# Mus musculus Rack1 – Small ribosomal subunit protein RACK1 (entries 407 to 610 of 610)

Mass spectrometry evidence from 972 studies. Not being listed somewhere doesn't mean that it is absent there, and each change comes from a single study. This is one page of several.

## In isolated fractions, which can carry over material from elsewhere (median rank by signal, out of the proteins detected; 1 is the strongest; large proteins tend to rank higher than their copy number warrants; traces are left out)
* pancreas, soluble fraction  #160 of 4000 (1 study)
* SCLC cells, extracellular vesicles  #120 of 2300 (1 study)
* brain, nucleus  #140 of 3100 (1 study)
* brain endothelial cells, extracellular vesicles  #190 of 4900 (1 study)
* induced regulatory T cells, cell surface  #130 of 2400 (1 study)
* thymus, ribosomes  #42 of 230 (1 study)
* kidney, ribosomes  #51 of 310 (1 study)
* MC38 cells, culture medium  #120 of 1800 (1 study)
* brain, pericentric heterochromatin  #160 of 2800 (1 study)
* lung, extracellular vesicles  #180 of 3600 (1 study)
* pancreas, extracellular matrix-enriched fraction  #110 of 1200 (1 study)
* RAW264.7 cells, culture medium  #82 of 680 (1 study)
* retina photoreceptor segments, photoreceptor segments  #180 of 3000 (1 study)
* bone marrow, membranes  #300 of 8500 (1 study)
* primary neurons, culture medium  #73 of 470 (1 study)
* pancreatic cancer cells, culture medium  #180 of 2800 (1 study)
* liver, ribosomes  #58 of 280 (1 study)
* 9091 pancreatic cancer cells, culture medium  #190 of 2700 (1 study)
* MH-S cells, extracellular vesicles  #230 of 4300 (1 study)
* liver, membranes  #210 of 3500 (1 study)
* cortical cultures, culture medium (Mus musculus with Human alphaherpesvirus 1)  #180 of 2600 (1 study)
* iKras PDAC cells, OOPS organic phase  #190 of 2600 (1 study)
* Engelbreth-Holm-Swarm sarcoma, extracellular matrix  #150 of 1600 (1 study)
* brain, ribosomes  #68 of 340 (1 study)
* primary myoblasts, cytoplasm  #230 of 3800 (1 study)
* small intestinal epithelial cells, membranes  #290 of 6400 (1 study)
* liver, extracellular matrix  #200 of 2800 (1 study)
* embryonic stem cells, nuclear extract  #210 of 3200 (2 studies, 96 to 330)
* Neuro-2a cells, soluble fraction  #130 of 1300 (1 study)
* retina, membranes  #250 of 4200 (1 study)
* liver, nuclear extract  #310 of 6500 (1 study)
* cerebral cortex, cytosol  #350 of 8200 (1 study)
* cortical cultures, culture medium  #200 of 2500 (1 study)
* iKras PDAC cells, RNA-bound proteins (OOPS interface)  #190 of 2200 (1 study)
* MIN6 cells, culture medium  #140 of 1100 (1 study)
* embryonic stem cells, acid-extracted histones  #110 of 720 (2 studies, 22 to 200)
* dermal microvascular endothelial cells, extracellular vesicles  #260 of 3300 (1 study)
* bone marrow c-Kit+ cells, culture medium  #150 of 1000 (1 study)
* brown adipocytes, mitochondria  #260 of 3200 (1 study)
* embryonic fibroblasts, chromatin gradient fraction 5  #110 of 570 (1 study)
* pluripotent stem cells, chromatin  #340 of 5600 (1 study)
* 4T1 cells, big extracellular vesicles  #120 of 620 (1 study)
* small intestine, extracellular vesicles  #140 of 900 (1 study)
* brain endothelial cells, culture medium  #210 of 2000 (1 study)
* embryonic stem cells, nucleus  #310 of 4200 (3 studies, 89 to 650)
* MC3T3-E1 cells, matrix vesicles  #200 of 1600 (1 study)
* bone marrow-derived macrophages, extracellular vesicles  #140 of 830 (1 study)
* intestinal organoids, mitochondria  #260 of 2700 (1 study)
* liver, nucleus  #260 of 2800 (1 study)
* retina outer nuclear layer, outer nuclear layer  #280 of 3200 (1 study)
* 8661 pancreatic cancer cells, culture medium  #260 of 2600 (1 study)
* hippocampus, cytosol  #460 of 7800 (1 study)
* fibroblasts, culture medium  #240 of 1900 (2 studies, 200 to 280)
* tail tendon, soluble fraction  #280 of 2600 (1 study)
* pachytene/diplotene/diakinesis spermatocytes, chromatin  #260 of 2000 (1 study)
* RAW264.7 cells, extracellular vesicles  #170 of 930 (1 study)
* brown adipose tissue, mitochondria  #310 of 2700 (2 studies, 250 to 370)
* spinal cord, insoluble fraction  #370 of 3800 (1 study)
* T cells, extracellular vesicles  #150 of 620 (1 study)
* C2C12 cells, nucleus  #460 of 5800 (1 study)
* skeletal muscle, soluble fraction  #340 of 3100 (1 study)
* primary hepatocytes, insoluble fraction  #280 of 2200 (1 study)
* cytotoxic T cells, extracellular vesicles  #200 of 1100 (2 studies, 98 to 300)
* C2C12 myotubes, culture medium  #210 of 1200 (1 study)
* 4T1 cells, extracellular vesicles  #200 of 1100 (1 study)
* RAW264.7 osteoclast-like cells, extracellular vesicles  #150 of 610 (1 study)
* embryonic stem cells, cell surface  #200 of 1000 (1 study)
* hepatic stellate cells, membranes  #400 of 3900 (1 study)
* kidney, extracted fraction  #320 of 2300 (1 study)
* liver, pericentric heterochromatin  #310 of 2100 (1 study)
* inferior colliculus, synaptosome-enriched P2 fraction  #460 of 4700 (1 study)
* cultured cancer cell lines, extracellular vesicles  #250 of 1400 (1 study)
* epiblast stem cells, chromatin  #440 of 4000 (1 study)
* lung, nuclear extract  #600 of 7400 (1 study)
* astrocytes, culture medium  #410 of 3400 (1 study)
* heart, decellularized extracellular matrix  #370 of 2600 (1 study)
* Melan-a cells, culture medium  #210 of 850 (1 study)
* hippocampus, soluble fraction  #280 of 1500 (1 study)
* T-cell blasts, T-cell immunological synaptosomes  #440 of 3300 (1 study)
* dental epithelium, cytoplasm  #210 of 790 (1 study)
* reprogrammed hepatocytes, culture medium  #320 of 1700 (1 study)
* embryonic fibroblasts, chromatin gradient fraction 4  #340 of 1900 (1 study)
* gastrocnemius muscle, soluble fraction  #520 of 4300 (1 study)
* Tm1 cells, culture medium  #240 of 940 (1 study)
* embryonic fibroblasts, chromatin gradient fraction 2  #350 of 1900 (1 study)
* kidney, nuclear extract  #700 of 7200 (1 study)
* cerebral cortex, synaptosomes  #680 of 6400 (2 studies, 550 to 810)
* gonadal white adipocytes, culture medium  #700 of 6900 (1 study)
* heart, membranes  #600 of 4900 (1 study)
* skeletal muscle, myofibrillar fraction  #290 of 1100 (1 study)
* embryonic fibroblasts, chromatin gradient fraction 3  #280 of 990 (1 study)
* early differentiated embryonic stem cells, chromatin  #580 of 4200 (1 study)
* hippocampus, P2 membrane fraction  #490 of 2900 (1 study)
* heart, mitochondria  #380 of 1700 (3 studies, 290 to 510)
* embryonic stem cells, chromatin  #580 of 3500 (5 studies, 540 to 720)
* lung, insoluble fraction  #440 of 2000 (1 study)
* tail tendon, high salt/SDS extract  #340 of 1100 (1 study)
* hippocampus, synaptosomes  #640 of 3900 (4 studies, 270 to 660)
* heart left ventricle, soluble fraction  #670 of 3800 (1 study)
* primary hepatocytes, culture medium  #590 of 2900 (1 study)
* lung, soluble fraction  #480 of 1900 (1 study)
* skeletal muscle, cytosol  #430 of 1500 (1 study)
* brain, mitochondria  #540 of 2400 (1 study)
* skeletal muscle, insoluble fraction  #470 of 1800 (1 study)
* T-cell blasts, exosomes  #700 of 3100 (1 study)
* spleen, integral membranes  #610 of 2200 (1 study)
* forebrain excitatory neurons, nucleus  #640 of 2100 (1 study)
* embryonic stem cells, mitotic chromosomes  #780 of 3100 (1 study)
* striatum, synaptosomes  #1300 of 7800 (1 study)
* RAW264.7 cells, phagosomes  #790 of 2800 (1 study)
* brain, membranes  #1000 of 4000 (2 studies, 900 to 1100)
* cerebral cortex, synaptoneurosomes  #1700 of 8600 (1 study)

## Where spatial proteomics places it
* 40s ribosomal subunit  E14TG2a cells
* 40S ribosome  E14TG2a cells

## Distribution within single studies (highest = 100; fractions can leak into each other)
* blastocyst 100, morula 44, germinal vesicle oocytes 17, 1-cell embryo 14, down to 4-cell embryo 9
* liver 100, kidney 49, brain 30
* thymus 100, spleen 72, lung 22, kidney 9
* blastocyst 100, morula 65, 8-cell embryo 36, MII oocytes 30, down to late 2-cell embryo 17
* tendon 100, muscle-tendon junction 63, skeletal muscle 29
* liver 100, kidney 53, brain 32
* bone marrow 100, small intestine 97, stomach 91, spleen 83, down to brain 31
* paw skin 100, dorsal root ganglion 90, dorsal spinal cord 43, sciatic nerve 35
* fractions of neural stem cells: cytosol 100, whole 54, nucleus 17
* cone photoreceptors 100, rod photoreceptors 49, retina 15
* fractions of 4T1 cells: 2800 g pellet 100, small extracellular vesicles 98, large extracellular vesicles 64, blebbisomes 38, down to motile vesicles 4

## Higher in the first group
* 8-cell embryo vs 4-cell embryo [mouse oocytes and preimplantation embryos]: 1.6× (n=3)
* day 17 vs day 15 [amniotic fluid of mouse fetuses]: 5.8× (n=3)
* angiotensin II infusion vs saline [aorta segments of adult male Apoe-/- mice]: 1.5× (n=48)
* LPS + IL-4 stimulation vs naive [primary B cells from mouse lymph nodes, activated in culture]: 1.8× (n=3)
* activated vs naive [primary B cells from mouse lymph nodes]: 2.5× (n=3)
* LPS and IL-4 (24 h) vs naive [CD19+ B cells sorted from lymph nodes of adult C57BL/6 mice]: 2.3× (n=3)
* anti-IgM (40 h) vs naive [B cells purified from lymph nodes of adult C57BL/6 mice]: 2.5× (n=3)
* anti-IgM + anti-CD40 (40 h) vs naive [B cells purified from lymph nodes of adult C57BL/6 mice]: 2.7× (n=3)
* anti-IgM + anti-CD40 + IL-4 (40 h) vs naive [B cells purified from lymph nodes of adult C57BL/6 mice]: 2.2× (n=3)
* anti-IgM + IL-4 (40 h) vs naive [B cells purified from lymph nodes of adult C57BL/6 mice]: 1.6× (n=3)
* blastocyst vs full-grown oocyte [blastocysts from C57BL/6J female x PWK/PhJ male mice, cultured in vitro from 8-cell embryos vs full-grown oocytes of C57BL/6J female mice]: 3.7× (n=2)
* unstable plaque vs healthy plaque-free artery [carotid artery and aortic vessel segments of ApoE-/- C57BL/6J mice on a high-fat diet after tandem stenosis surgery]: 2× (n=8)
* 8 weeks high-fat diet vs 8 weeks regular chow [epididymal visceral white adipose tissue of mice]: 1.7× (n=5)
* medium from Atg7 knockout adipocytes vs medium from wild type adipocytes, both on high-fat diet [medium conditioned for 24 h by gonadal white adipose tissue adipocytes from high-fat-diet-fed mice]: 2.1× (n=4)
* wild-type Citrobacter rodentium infection vs uninfected [intestinal epithelial cells isolated from the colon of mice]: 1.4× (n=2)
* DEN-induced tumor vs saline-treated liver [mitochondria isolated from liver of adult C3H/HeJ mice]: 1.5× (n=8)
* bleomycin vs saline, in Vcan heterozygous mice [lung tissue of mice]: 2.2× (n=3)
* morula vs 8-cell embryo [mouse oocytes and pre-implantation embryos, zona pellucida removed]: 4× (n=2)
* morula vs 8-cell embryo [mouse oocytes and preimplantation embryos]: 1.6× (n=3)
* 24 h activation with anti-CD3/CD28 vs resting, young mice [naive CD4+ T cells purified from spleens of mice]: 1.6× (n=3)
* cycloheximide vs control [mouse NIH/3T3 fibroblasts]: 1.8× (n=4)
* 24 h 2D culture of primary hepatocytes vs whole liver [primary hepatocytes isolated from liver of adult male C57BL/6NTac mice and 2D-cultured vs liver of adult male C57BL/6NTac mice]: 2.3× (n=8)
* IFN-γ activation vs resting [phagosomes isolated from RAW264.7 mouse macrophages]: 2.3× (n=3)
* activated (CD11a-positive) vs control (CD11a-negative) CD4+ T cells, in P2rx7 knockout mice [flow-sorted splenic CD4+ T cells from Plasmodium chabaudi-infected mice at day 6 of infection]: 1.5× (n=3)
* smooth muscle-specific LRP1 knockout vs wild type [superior mesenteric artery of 14-week-old mice]: 1.8× (n=4)

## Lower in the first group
* trametinib plus nintedanib (7 days) vs untreated [secreted proteins in concentrated culture supernatant of mouse 9091 pancreatic cancer cells]: 1.6× (n=3)
* 4 weeks vs 1 week of age [brain of C57BL/6J mice]: 1.8× (n=9)
* 12 weeks high-fat diet vs chow diet, in wild type [brown adipose tissue of mice]: 1.6× (n=4)
* ZNG1 mutant vs wild type, both with Beng50 [cultured mouse cells with mutant ZNG1 vs cultured mouse cells with wild-type ZNG1]: 1.7× (n=4)
* 2i + LIF medium vs serum + LIF medium [chromatin purified by SPACE from 46C mouse embryonic stem cells]: 1.9× (n=2)
* 50 nM rapamycin (40 h) vs DMSO in Elp3 knockout cells [mouse EPP2 pancreatic cancer cells with doxycycline-induced Cas9]: 1.6× (n=5)
* day 4 neutrophils vs day 0 progenitors, control cells [neutrophils differentiated from mouse Hoxb8 cells for 4 days vs mouse Hoxb8 cell-derived progenitors, before differentiation]: 2.3× (n=3)
* high-fat diet-induced obesity vs chow-fed control [inguinal white adipose tissue of adult male C57BL/6J mice]: 1.9× (n=5)
* day 21 vs day 7 of osteogenic differentiation [matrix vesicles isolated from extracellular matrix of MC3T3-E1 mouse osteoblast cultures]: 1.4× (n=3)
* 4F mini-oocytes (day 21) vs in vivo fully grown oocytes [oocyte-like cells (mini-oocytes) induced in culture from mouse embryonic stem cells vs fully grown oocytes collected from ovaries of mice]: 1.7× (n=3)

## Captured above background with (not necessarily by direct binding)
* NET RNA probe pull-down vs FLUC RNA probe pull-down [lysates of differentiated mouse CAD cells]: 3.9× (n=4)
* TRAK RNA probe pull-down vs FLUC RNA probe pull-down [lysates of differentiated mouse CAD cells]: 6.9× (n=4)
* microcystin-LR beads vs empty beads, double knockout cells [microcystin-LR bead pull-downs from mouse embryonic fibroblasts]: 3× (n=3)
* BirA*-Roquin-1 pull-down vs BirA* alone [streptavidin pull-downs of BirA*-fusion proximity labeling in mouse embryonic fibroblasts (MEFs)]: 9.9× (n=4)
* Klf2 pull-down vs control pull-down [nuclear extracts of mouse embryonic stem cells incubated with beads]: 4.5× (n=2, technical repeats)
* Morc3-3xFLAG pull-down vs untagged control pull-down [anti-FLAG pull-downs from crosslinked chromatin of mouse embryonic stem cells]: 2.9× (n=3)
* GTF3C1 pull-down vs control pull-down [anti-FLAG pull-downs from mouse embryonic stem cells]: quantified only in GTF3C1 bait (n=3)
* HA ribosome pull-down vs control without HA, sham surgery [TRAP eluates from hearts of RiboTag mice]: 30× (n=4)
* HA ribosome pull-down vs control without HA, after transverse aortic constriction [TRAP eluates from hearts of RiboTag mice]: 67× (n=4)
* anti-α1 IP vs anti-Gria2/3 control IP [immunoprecipitates from mouse hippocampus extract]: 2.4× (n=4)
* TRAK RNA probe pull-down vs FLUC RNA probe pull-down [lysates of differentiated mouse Neuro-2a cells]: 4.4× (n=4)
* FLAG-Trnp1 pull-down vs untagged Trnp1 control [anti-FLAG pull-downs from nuclear extracts of mouse P19 cells expressing Trnp1]: 3.8× (n=3)
* 5' triphosphate ssRNA vs 5' hydroxyl ssRNA [nucleic acid affinity pull-downs from lysates of mouse RAW 264.7 macrophages]: 6.2× (n=4)
* 5' cap0 ssRNA vs 5' hydroxyl ssRNA [nucleic acid affinity pull-downs from lysates of mouse RAW 264.7 macrophages]: 23× (n=4)
* 5' cap1 ssRNA vs 5' hydroxyl ssRNA [nucleic acid affinity pull-downs from lysates of mouse RAW 264.7 macrophages]: 7.2× (n=4)
* 5' cap0 dsRNA vs 5' hydroxyl dsRNA [nucleic acid affinity pull-downs from lysates of mouse RAW 264.7 macrophages]: 110× (n=4)
* B2 SINE 5' fragment RNA pull-down vs biotin-only pull-down [sciatic nerve axoplasm of mice, pulled down with biotinylated RNA]: 3× (n=3)
* B2 SINE 3' fragment RNA pull-down vs biotin-only pull-down [sciatic nerve axoplasm of mice, pulled down with biotinylated RNA]: 2.3× (n=3)

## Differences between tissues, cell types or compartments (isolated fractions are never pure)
* MoVes vs small EVs [extracellular vesicles from mouse 4T1 breast cancer cells]: 22× lower (n=3)
* MoVes vs large EVs [extracellular vesicles from mouse 4T1 breast cancer cells]: 19× lower (n=3)
* brain capillary fraction vs whole brain lysate [Mus musculus]: 1.7× higher (n=4)
* cerebellum vs hippocampus, males [Mus musculus synaptic membranes]: 1.6× higher (n=4)
* dorsal spinal cord vs dorsal root ganglia [Mus musculus]: 2.1× lower (n=6)
* kidney vs brain [Mus musculus]: 1.6× higher (n=2)
* kidney vs liver, ZT4 [Mus musculus nuclear extract]: 2.5× lower (n=3)
* kidney vs liver, ZT7 [Mus musculus nuclear extract]: 3× lower (n=3)
* left atrium vs left ventricle [heart tissue of mice]: 1.5× higher (n=3)
* liver vs kidney [Mus musculus]: 1.3× higher (n=4)
* liver vs brain [Mus musculus]: 3.3× higher (n=2)
* liver vs brain [Mus musculus]: 3.1× higher (n=2)
* lung vs kidney [Mus musculus]: 2.1× higher (n=3)
* lung vs liver [Mus musculus membranes]: 5× lower (n=3)
* lung vs liver, ZT7 [Mus musculus nuclear extract]: 2.8× lower (n=3)
* lung vs liver, ZT10 [Mus musculus nuclear extract]: 2.3× lower (n=3)
* nucleus vs whole cell input [mouse neural stem cells]: 3.3× lower (n=4)
* nucleus vs cytosol [mouse neural stem cells]: 6× lower (n=4)
* outer nuclear layer vs photoreceptor segments, in control mice [Mus musculus]: 1.9× lower (n=6)
* epithelial cell-enriched fraction vs whole jejunum tissue [Mus musculus]: 1.8× lower (n=9)
* TIS vs parental cell lysate [Mus musculus T-cell blasts]: 4.8× lower (n=3)
* exosomes vs parental cell lysate [Mus musculus T-cell blasts]: 6.4× lower (n=3)
* TIS vs parental cell lysate [Mus musculus T-cell blasts]: 6.4× lower (n=3)
* exosomes vs parental cell lysate [Mus musculus T-cell blasts]: 1.9× lower (n=3)
* tendon vs central muscle [soleus muscle of mice, dissected into parts]: 3.4× higher (n=4)